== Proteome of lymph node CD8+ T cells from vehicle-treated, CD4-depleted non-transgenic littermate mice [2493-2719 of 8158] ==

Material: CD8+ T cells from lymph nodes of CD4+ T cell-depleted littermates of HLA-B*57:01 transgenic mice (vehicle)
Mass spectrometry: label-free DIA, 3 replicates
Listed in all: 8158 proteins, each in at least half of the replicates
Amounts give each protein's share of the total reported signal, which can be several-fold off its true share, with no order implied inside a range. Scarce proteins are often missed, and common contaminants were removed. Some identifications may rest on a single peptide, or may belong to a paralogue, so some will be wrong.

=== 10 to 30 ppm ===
Abcd1 [P48410]; Abraxas1 [Q8BPZ8]; Abraxas2 [Q3TCJ1]; Acbd3 [Q8BMP6]; Agap2 [Q3UHD9]; Ahcyl1 [Q80SW1]; Akap8l [Q9R0L7]; Ankfy1 [Q810B6]; Apaf1 [O88879].
Arih1 [Q9Z1K5]; Armc6 [Q8BNU0]; Armt1 [A6H630]; Atm [Q62388]; Atp6v0d1 [P51863]; Atrip [Q8BMG1]; Atrx [Q61687]; Atxn10 [P28658]; Bag6 [Q9Z1R2].
Bcat2 [O35855]; Bckdha [P50136]; Bcl10 [Q9Z0H7]; Brd2 [Q7JJ13]; Bud23 [Q9CY21]; Casp3 [P70677]; Cd209b [Q8CJ91]; Cdc123 [Q8CII2]; Cep43 [Q66JX5].
Champ1 [Q8K327]; Clpx [Q9JHS4]; Cluh [Q5SW19]; Cnot3 [Q8K0V4]; Cnot6l [Q8VEG6]; Commd3 [Q63829]; Copg2 [Q9QXK3]; Cops7a [Q9CZ04]; Cox17 [P56394].
Cst7 [O89098]; Cwc27 [Q3TKY6]; Cxxc1 [Q9CWW7]; Cyld [Q80TQ2]; Cyria [Q8BHZ0]; Cyth1 [Q9QX11]; Dap3 [Q9ER88]; Ddx10 [Q80Y44]; Ddx24 [Q9ESV0].
Degs1 [O09005]; Dennd4b [Q3U1Y4]; Dhx29 [Q6PGC1]; Dido1 [Q8C9B9]; Dok2 [O70469]; Dtx3l [Q3UIR3]; Dynlrb1 [P62627]; Dynlt1 [P51807]; Ech1 [O35459].
Eif2b5 [Q8CHW4]; Eipr1 [Q8K0G5]; Emc2 [Q9CRD2]; Eml2 [Q7TNG5]; Engase [Q8BX80]; Fhod1 [Q6P9Q4]; Fkbp15 [Q6P9Q6]; Fmo5 [P97872]; Fto [Q8BGW1].
Fxr1 [Q61584]; Fyco1 [Q8VDC1]; G3bp2 [P97379]; Ggps1 [Q9WTN0]; Ghitm [Q91VC9]; Gnas [P63094]; Gorasp2 [Q99JX3]; Grwd1 [Q810D6]; Gtf2h3 [Q8VD76].
Guk1 [Q64520]; Hexa [P29416]; Hspa4l [P48722]; Huwe1 [Q7TMY8]; Igbp1 [Q61249]; Igf2r [Q07113]; Ipo7 [Q9EPL8]; Irf2bp2 [E9Q1P8]; Irgq [Q8VIM9].
Isoc1 [Q91V64]; Itgb1 [P09055]; Itpr2 [Q9Z329]; Iws1 [Q8C1D8]; Jpt2 [Q6PGH2]; Kif20a [P97329]; Lactb [Q9EP89]; Lemd3 [Q9WU40]; Lgals8 [Q9JL15].
Limk2 [O54785]; Lrch1 [P62046]; Lrrc8c [Q8R502]; Lyst [P97412]; Manba [Q8K2I4]; Mat2a [Q3THS6]; Mau2 [Q9D2X5]; Mavs [Q8VCF0]; Mef2d [Q63943].
Mesd [Q9ERE7]; Mettl14 [Q3UIK4]; Mphosph10 [Q810V0]; Mpp1 [P70290]; Mre11 [Q61216]; Mrpl43 [Q99N89]; Mrps35 [Q8BJZ4]; Mrps7 [Q80X85]; Msi2 [Q920Q6].
Mtmr3 [Q8K296]; Mtnd1 [P03888]; Myd88 [P22366]; Ndufaf3 [Q9JKL4]; Nek7 [Q9ES74]; Nelfa [Q8BG30]; Nif3l1 [Q9EQ80]; Nle1 [Q8VEJ4]; Nt5c3b [Q3UFY7].
Nudcd1 [Q6PIP5]; Nudcd3 [Q8R1N4]; Nudt14 [Q9D142]; Nudt2 [P56380]; Nup43 [P59235]; Osbpl8 [B9EJ86]; Otulin [Q3UCV8]; Paip1 [Q8VE62]; Papss1 [Q60967].
Paxbp1 [P58501]; Pdcl3 [Q8BVF2]; Pde3b [Q61409]; Pfdn5 [Q9WU28]; Pggt1b [Q8BUY9]; Phc3 [Q8CHP6]; Phf8 [Q80TJ7]; Pias1 [O88907]; Pip4k2a [O70172].
Pitpnb [P53811]; Pitpnc1 [Q8K4R4]; Plcg1 [Q62077]; Pmpcb [Q9CXT8]; Pom121 [Q8K3Z9]; Pop5 [Q9DB28]; Ppp1r10 [Q80W00]; Ppp1r14b [Q62084]; Ppp6r3 [Q922D4].
Prkcd [P28867]; Prp4k [Q61136]; Prrc1 [Q3UPH1]; Psmb10 [O35955]; Psmb5 [O55234]; Ptcd3 [Q14C51]; Ptpn11 [P35235]; Ptpn22 [P29352]; Pus1 [Q9WU56].
Pwwp3a [Q6DID5]; Qtrt2 [B8ZXI1]; Rap2c [Q8BU31]; Rbm15 [Q0VBL3]; Rbm5 [Q91YE7]; Rcn2 [Q8BP92]; Reep5 [Q60870]; Rflnb [Q5SVD0]; Rftn1 [Q6A0D4].
Rfx1 [P48377]; Rhot1 [Q8BG51]; Riok3 [Q9DBU3]; Rnf20 [Q5DTM8]; Rnf7 [Q9WTZ1]; Rpl7l1 [Q9D8M4]; Rps19bp1 [Q8C6B9]; Rps24 [P62849]; Rragc [Q99K70].
Rtn4 [Q99P72]; Sap30bp [Q02614]; Sars2 [Q9JJL8]; Sec61g [P60060]; Selenof [Q9ERR7]; Sema4d [O09126]; Sh2d2a [Q9QXK9]; Sh2d3c [Q9QZS8]; Smad4 [P97471].
Smc4 [Q8CG47]; Snap23 [O09044]; Snx17 [Q8BVL3]; Sp3 [O70494]; Sqor [Q9R112]; Srbd1 [Q497V5]; Ssu72 [Q9CY97]; Steep1 [Q8VDP2]; Strip1 [Q8C079].
Strn4 [P58404]; Suds3 [Q8BR65]; Suox [Q8R086]; Svil [Q8K4L3]; Syne3 [Q4FZC9]; Synj1 [Q8CHC4]; Tbc1d10a [P58802]; Tbrg4 [Q91YM4]; Tdp1 [Q8BJ37].
Thoc1 [Q8R3N6]; Thoc2 [B1AZI6]; Timm50 [Q9D880]; Tmem214 [Q8BM55]; Tmlhe [Q91ZE0]; Trip4 [Q9QXN3]; Trmt5 [Q9D0C4]; Trmt6 [Q8CE96]; Tsfm [Q9CZR8].
Tssc4 [Q9JHE7]; Uqcc3 [Q8K2T4]; Urb1 [Q571H0]; Usf2 [Q64705]; Usp4 [P35123]; Usp8 [Q80U87]; Utp14a [Q640M1]; Vac14 [Q80WQ2]; Vipas39 [Q8BGQ1].
Vps33b [P59016]; Vps72 [Q62481]; Wrnip1 [Q91XU0]; Wtap [Q9ER69]; Xpnpep3 [B7ZMP1]; Ylpm1 [Q9R0I7]; Ythdf2 [Q91YT7]; Zc3h11a [Q6NZF1]; Znf260 [Q62513].
Znf622 [Q91VY9]; Zranb2 [Q9R020].